# ATP-dependent 6-phosphofructokinase, muscle type (PFKM) in Bos taurus [Q0IIG5]

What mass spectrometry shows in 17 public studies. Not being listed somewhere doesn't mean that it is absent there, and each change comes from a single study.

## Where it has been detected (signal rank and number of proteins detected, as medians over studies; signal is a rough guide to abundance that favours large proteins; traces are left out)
  longissimus thoracis muscle [no. 31 of 600 (1 study)]
  skeletal muscle [no. 46 of 580 (2 studies, 43 to 48)]
  cerebral cortex [no. 93 of 1200 (1 study)]
  arcuate nucleus [no. 470 of 4300 (1 study)]
  anterior pituitary [no. 480 of 3800 (1 study)]
  vitreous humor [no. 370 of 1200 (1 study)]
  sperm [no. 490 of 1700 (3 studies, 420 to 730)]
  kidney [no. 1100 of 5200 (1 study)]
  submandibular gland [no. 1400 of 3100 (1 study)]
  myoblasts [no. 1900 of 4800 (1 study)]
  testis [no. 2200 of 4400 (1 study)]
  rumen epithelium [no. 2000 of 3000 (1 study)]

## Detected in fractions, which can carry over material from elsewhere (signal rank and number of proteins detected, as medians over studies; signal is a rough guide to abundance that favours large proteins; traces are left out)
  vitreous humor, extracellular vesicles [no. 160 of 970 (1 study)]
  rod outer segments, membranes [no. 290 of 2900 (1 study)]
  heart, mitochondria [no. 400 of 3500 (1 study)]